## GJA1 – Gap junction alpha-1 protein in Homo sapiens [P17302] (entries 1 to 205 of 617)

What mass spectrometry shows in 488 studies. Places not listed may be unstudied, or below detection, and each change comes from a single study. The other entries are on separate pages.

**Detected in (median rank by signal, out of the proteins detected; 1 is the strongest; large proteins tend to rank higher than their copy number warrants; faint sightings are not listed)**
  granulosa cells: no. 110 of 4000 (4 studies, 80 to 190)
  iPSC-derived retinal pigment epithelium: no. 200 of 7600 (1 study)
  brainstem: no. 170 of 4000 (1 study)
  osteoblasts: no. 320 of 7100 (1 study)
  OV231 cells: no. 370 of 7200 (1 study)
  hESC-derived organoids: no. 490 of 7200 (1 study)
  glioblastoma tumor: no. 350 of 3100 (1 study)
  olfactory bulb: no. 420 of 3000 (2 studies, 52 to 800)
  iris: no. 410 of 2800 (1 study)
  HFFF2 cells: no. 640 of 6700 (1 study)
  dentate gyrus: no. 560 of 4900 (1 study)
  right atrial appendage: no. 510 of 3900 (1 study)
  valve interstitial cells: no. 720 of 7600 (1 study)
  white matter: no. 440 of 2600 (5 studies, 260 to 1800)
  temporal cortex: no. 610 of 4800 (2 studies, 610 to 620)
  iPSC-derived astrocytes (Homo sapiens with JC polyomavirus): no. 780 of 7600 (1 study)
  differentiated neurons: no. 510 of 3200 (1 study)
  Ishikawa cells: no. 660 of 5400 (2 studies, 490 to 830)
  substantia nigra: no. 560 of 3200 (4 studies, 280 to 1300)
  interventricular septum: no. 740 of 5400 (1 study)
  pluripotent stem cells: no. 760 of 5600 (1 study)
  Tig120 fibroblasts: no. 630 of 3500 (1 study)
  hair shaft: no. 230 of 440 (1 study)
  blastocyst: no. 850 of 5800 (1 study)
  cerebral cortex: no. 820 of 5500 (5 studies, 470 to 1900)
  neuroepithelial stem cells: no. 650 of 3200 (1 study)
  cerebellum: no. 740 of 3700 (5 studies, 390 to 1400)
  hippocampus: no. 790 of 4100 (4 studies, 240 to 1100)
  craniopharyngioma: no. 750 of 3600 (1 study)
  Ewing sarcoma cells: no. 1100 of 7300 (1 study)
  ChiPS4 cells: no. 790 of 3900 (1 study)
  premotor cortex: no. 790 of 3700 (1 study)
  trophectoderm-like cells: no. 1200 of 8600 (1 study)
  meninges: no. 660 of 2400 (1 study)
  brain: no. 920 of 4700 (5 studies, 320 to 2600)
  cytotrophoblast progenitor cells: no. 730 of 2900 (1 study)
  infrarenal aorta: no. 660 of 2300 (1 study)
  bone marrow mesenchymal progenitor cells: no. 810 of 3500 (1 study)
  NT2-D1 cells: no. 970 of 4800 (1 study)
  induced pluripotent stem cells: no. 1200 of 7200 (19 studies, middle half 860 to 1900)
  thoracic aorta: no. 1200 of 6800 (1 study)
  synovial fibroblasts: no. 1100 of 6000 (1 study)
  retinal pigment epithelium: no. 1200 of 7100 (1 study)
  temporal lobe: no. 890 of 3800 (1 study)
  prefrontal cortex: no. 590 of 1600 (3 studies, 310 to 990)
  bone marrow mesenchymal stromal cells: no. 1000 of 4800 (2 studies, 900 to 1100)
  meibomian gland carcinoma cells: no. 900 of 3800 (1 study)
  left atrial appendage: no. 680 of 2200 (1 study)
  embryonic stem cells: no. 1200 of 7100 (6 studies, 640 to 2300)
  medulla oblongata: no. 800 of 2900 (1 study)
  cerebellar cortex: no. 570 of 1500 (1 study)
  occipital cortex: no. 920 of 3800 (1 study)
  heart left ventricle: no. 840 of 3100 (5 studies, 610 to 1200)
  muscle-tendon tissue: no. 840 of 3000 (1 study)
  motor cortex: no. 850 of 3000 (1 study)
  cancer cell lines: no. 1300 of 7300 (1 study)
  naive pluripotent stem cells: no. 1000 of 4300 (1 study)
  dental pulp: no. 480 of 870 (1 study)
  left ventricle: no. 1200 of 5000 (5 studies, 560 to 2200)
  entorhinal cortex: no. 1100 of 4800 (1 study)
  amygdala: no. 690 of 1700 (1 study)
  bone marrow-derived mesenchymal stromal cells: no. 430 of 650 (1 study)
  astrocytes: no. 1200 of 4800 (2 studies, 800 to 1600)
  meningioma: no. 790 of 2100 (1 study)
  CA1 region of hippocampus: no. 1300 of 5300 (1 study)
  dermal fibroblasts: no. 1300 of 5700 (8 studies, middle half 830 to 1700)
  parietal cortex: no. 1100 of 3700 (1 study)
  heart: no. 1200 of 4200 (3 studies, 670 to 1400)
  astrocytes (Homo sapiens with Human immunodeficiency virus 1 with Severe acute respiratory syndrome coronavirus 2): no. 1300 of 5600 (1 study)
  cerebrospinal fluid: no. 640 of 1200 (2 studies, 340 to 940)
  endothelial cells: no. 1200 of 4300 (1 study)
  astrocytes (Homo sapiens with Severe acute respiratory syndrome coronavirus 2): no. 1400 of 5600 (1 study)
  TIG-3 cells: no. 1500 of 6700 (1 study)
  iPSC-derived endothelial cells: no. 1500 of 6700 (1 study)
  high-grade glioma: no. 1100 of 3500 (2 studies, 650 to 1500)
  HEK293T cells (Homo sapiens with Severe acute respiratory syndrome coronavirus 2): no. 1400 of 5200 (1 study)
  bone marrow mesenchymal stem cells: no. 1400 of 5500 (2 studies, 1100 to 1600)
  left ventricle myocardium: no. 980 of 2700 (2 studies, 970 to 990)
  dorsolateral prefrontal cortex: no. 1000 of 2800 (1 study)
  skin organoid epidermis: no. 1600 of 7100 (1 study)
  frontal cortex: no. 1200 of 3900 (4 studies, 800 to 1400)
  lentoid bodies: no. 1800 of 8700 (1 study)
  KGN cells: no. 1400 of 4600 (2 studies, 1200 to 1500)
  OV81.2 cells: no. 1700 of 7200 (1 study)
  cultured adipocytes: no. 1600 of 6000 (1 study)
  cardiac organoids: no. 1400 of 5000 (2 studies, 1300 to 1500)
  epidermis: no. 780 of 1400 (2 studies, 410 to 1200)
  Huh7 cells: no. 1800 of 7600 (7 studies, 1100 to 3000)
  3D bone model: no. 1200 of 3300 (1 study)
  mesenchymal stem cells: no. 1500 of 5100 (4 studies, 960 to 2400)
  olfactory mucosa: no. 1200 of 3300 (1 study)
  hepatic stellate cells: no. 1700 of 6400 (1 study)
  cardiac fibroblasts: no. 1200 of 3200 (2 studies, 860 to 1600)
  skeletal muscle myotubes: no. 1300 of 3400 (2 studies, 1100 to 1500)
  iPSC-derived cardiomyocytes: no. 1800 of 6200 (5 studies, 890 to 2500)
  perirhinal cortex: no. 1600 of 4900 (1 study)
  coronary artery smooth muscle cells: no. 1400 of 3600 (2 studies, 880 to 1900)
  skin: no. 1200 of 2400 (8 studies, middle half 1100 to 1400)
  femoral artery: no. 1400 of 3600 (1 study)
  BT40 cells: no. 1600 of 4600 (1 study)
  H9 embryonic stem cells: no. 1600 of 4600 (1 study)
  mesangial cells: no. 2000 of 6800 (1 study)
  EA.hy926 cells: no. 2100 of 7900 (2 studies, 920 to 3400)
  embryoid bodies: no. 2000 of 7200 (1 study)
  carotid atherosclerotic plaque: no. 1300 of 3000 (2 studies, 720 to 1900)
  trophectoderm stem cells: no. 1300 of 3000 (1 study)
  blood outgrowth endothelial cells: no. 2200 of 8300 (1 study)
  HFF-1 cells: no. 1800 of 5400 (3 studies, 1700 to 3600)
  dermal microvascular endothelial cells: no. 2000 of 6500 (1 study)
  adrenal gland: no. 2000 of 6300 (3 studies, 1600 to 5000)
  head and neck squamous cell carcinoma tumor: no. 2400 of 9200 (1 study)
  right ventricle myocardium: no. 1300 of 2600 (1 study)
  proximal tubular epithelial cells: no. 2000 of 6400 (1 study)
  U-87 MG cells: no. 2200 of 7400 (3 studies, 620 to 2400)
  glioblastoma cells: no. 2100 of 6800 (4 studies, 370 to 3300)
  brainstem organoids: no. 1400 of 3000 (1 study)
  liver endothelial cells: no. 2400 of 8400 (1 study)
  limbal epithelial stem cells: no. 1700 of 4100 (1 study)
  iPSC-derived cardiomyocyte differentiation culture: no. 1700 of 4400 (1 study)
  germinal vesicle oocytes: no. 2000 of 6000 (1 study)
  HUVEC: no. 2100 of 6300 (6 studies, 700 to 3900)
  anterior lens capsule: no. 2000 of 5500 (1 study)
  ARPE-19 cells: no. 2400 of 8300 (1 study)
  osteosarcoma cells: no. 2200 of 7100 (1 study)
  DKFZ-BT40 cells: no. 2000 of 5600 (1 study)
  2-cell embryo: no. 2100 of 6100 (1 study)
  BT-549 cells: no. 2300 of 7000 (3 studies, 730 to 2400)
  2102Ep cells: no. 1600 of 3200 (1 study)
  brain endothelial cells: no. 2500 of 8500 (1 study)
  mural thrombus: no. 1200 of 1700 (1 study)
  Huh7 cells (Homo sapiens with Severe acute respiratory syndrome coronavirus 2): no. 2400 of 7600 (1 study)
  lung endothelial cells: no. 2600 of 8500 (1 study)
  cholangiocytes: no. 2500 of 7500 (1 study)
  KYSE-270 cells: no. 2600 of 8300 (1 study)
  aortic endothelial cells: no. 2700 of 8600 (1 study)
  NT2 cells: no. 2300 of 6100 (2 studies, 1100 to 3500)
  myocardium: no. 1600 of 2800 (1 study)
  epidermis of skin equivalent: no. 1800 of 3700 (1 study)
  iPSC-derived cardiac cells: no. 2500 of 6800 (1 study)
  SaOS-2 cells: no. 2200 of 5400 (2 studies, 2000 to 2400)
  coronary artery endothelial cells: no. 2100 of 4800 (1 study)
  pheochromocytoma cells: no. 1800 of 3600 (1 study)
  OVCAR-3 cells: no. 2600 of 7300 (1 study)
  iPS cells: no. 1900 of 3800 (4 studies, 1300 to 2200)
  skin fibroblasts: no. 2000 of 4500 (5 studies, 780 to 2700)
  oral squamous cell carcinoma: no. 2100 of 4600 (1 study)
  stem cell-derived cerebral organoids: no. 2300 of 5600 (1 study)
  RPTEC/TERT1 cells: no. 1900 of 4000 (1 study)
  kidney endothelial cells: no. 2800 of 8500 (1 study)
  right atrium: no. 2300 of 5200 (2 studies, 2100 to 2400)
  endothelial colony forming cells: no. 2800 of 8300 (1 study)
  dermal lymphatic endothelial cells: no. 2100 of 4600 (1 study)
  A2780 cells: no. 2700 of 7300 (3 studies, 1800 to 3600)
  lung microvascular endothelial cells: no. 2100 of 4600 (1 study)
  epidermal keratinocytes: no. 1800 of 3400 (2 studies, 1700 to 2000)
  IMR-90 cells: no. 2700 of 7500 (1 study)
  fibroblasts: no. 2400 of 5700 (6 studies, 1500 to 4100)
  cerebral organoids: no. 2500 of 6100 (7 studies, 1200 to 4500)
  WI-38 cells: no. 1600 of 2500 (1 study)
  GAMG cells: no. 2800 of 7400 (1 study)
  H226 cells: no. 1800 of 3100 (1 study)
  keratinocytes: no. 2100 of 3900 (4 studies, 920 to 3100)
  A549-ACE2 cells (Homo sapiens with Severe acute respiratory syndrome-related coronavirus): no. 2500 of 5700 (1 study)
  middle temporal gyrus: no. 1900 of 3200 (1 study)
  HFF-1 cells (Homo sapiens with Monkeypox virus): no. 1800 of 3000 (1 study)
  frontal lobe: no. 1800 of 2900 (1 study)
  PSN1 cells: no. 3200 of 8900 (1 study)
  aortic smooth muscle cells: no. 2500 of 5300 (1 study)
  neural stem cell spheroids: no. 1800 of 2600 (1 study)
  A673 cells: no. 2700 of 5900 (2 studies, 2300 to 3100)
  organotypic epidermis: no. 2900 of 6700 (1 study)
  pancreatic cancer cells: no. 2500 of 5100 (2 studies, 2000 to 3000)
  cardiac endothelial cells: no. 3300 of 8400 (1 study)
  LP-1 cells: no. 3200 of 8100 (1 study)
  CuFi-5 cells: no. 2200 of 3700 (1 study)
  Huh-7 Lunet cells: no. 1900 of 2700 (1 study)
  fibroblasts (Homo sapiens with Murine respirovirus): no. 3100 of 7300 (1 study)
  iPSC-derived myoblasts: no. 2700 of 5700 (1 study)
  iPSC-derived astrocytes: no. 3000 of 6800 (4 studies, 1000 to 3200)
  SU.86.86 cells: no. 3200 of 7900 (1 study)
  umbilical vein endothelial cells: no. 2800 of 5900 (3 studies, 1900 to 2900)
  left atrium: no. 2700 of 5300 (1 study)
  adipocytes: no. 2000 of 3000 (1 study)
  podocytes: no. 2000 of 2900 (1 study)
  T47D cells: no. 3100 of 6900 (1 study)
  teratoma: no. 2200 of 3400 (1 study)
  HaCaT cells: no. 2400 of 3900 (1 study)
  induced hepatocytes: no. 2900 of 5900 (1 study)
  A549-ACE2 cells (Homo sapiens with Severe acute respiratory syndrome coronavirus 2): no. 2900 of 5700 (1 study)
  WPMY-1 cells: no. 2100 of 3100 (1 study)
  293T cells: no. 3300 of 7600 (1 study)
  HFFF-TERT fibroblasts (Homo sapiens with Human betaherpesvirus 5): no. 3000 of 6200 (1 study)
  brain microvascular endothelial cells: no. 2700 of 4900 (5 studies, 1900 to 2800)
  cancer-associated fibroblasts: no. 3200 of 6700 (2 studies, 1700 to 4600)
  293T cells (Homo sapiens with Severe acute respiratory syndrome coronavirus 2): no. 3400 of 7600 (1 study)
  Huh7 cells (Homo sapiens with SARS coronavirus): no. 3200 of 6500 (1 study)
  myotubes: no. 2800 of 4800 (1 study)
  cortical organoids: no. 2800 of 4800 (1 study)
  foreskin fibroblasts: no. 2900 of 5100 (2 studies, 2000 to 3700)
  telencephalic organoids: no. 3100 of 5900 (1 study)
  liver sinusoidal endothelial cells: no. 3300 of 6800 (1 study)
  bronchial epithelial cells: no. 3000 of 5500 (1 study)
  synovial membrane: no. 3400 of 7000 (1 study)
  1321N1 cells: no. 4300 of 11000 (1 study)
  hTERT RPE-1 cells: no. 3700 of 7800 (2 studies, 3600 to 3800)